## TBC1 domain family member 15 (TBC1D15) in Sus scrofa

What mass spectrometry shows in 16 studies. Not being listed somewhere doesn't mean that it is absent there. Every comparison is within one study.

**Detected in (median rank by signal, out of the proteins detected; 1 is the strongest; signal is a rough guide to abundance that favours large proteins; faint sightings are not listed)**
* pancreatic ductal organoids — #2200 of 8300 (1 study)
* pancreas — #2200 of 6500 (2 studies, 2200 to 2300)
* IPEC-J2 cells (Sus scrofa with Salmonella enterica) — #1300 of 2100 (1 study)
* caudate nucleus — #2100 of 5100 (1 study)
* granulosa cells — #2000 of 3700 (2 studies, 1900 to 2100)
* proximal colon — #2000 of 3500 (1 study)
* pituitary gland — #2800 of 6400 (1 study)
* liver — #2600 of 5600 (1 study)
* endometrium — #2600 of 5100 (1 study)
* lung — #2500 of 4600 (1 study)
* lung — #2900 of 6100 (1 study)
* anterior pituitary cells — #3000 of 6400 (1 study)
* cecum — #2300 of 3500 (1 study)
* cerebral cortex — #2800 of 4600 (1 study)
* longissimus dorsi muscle — #3000 of 5100 (1 study)
* left ventricle — #3100 of 5000 (1 study)
* left atrium — #3200 of 5200 (1 study)
* right atrium — #3200 of 5200 (1 study)
* right ventricle — #3200 of 5000 (1 study)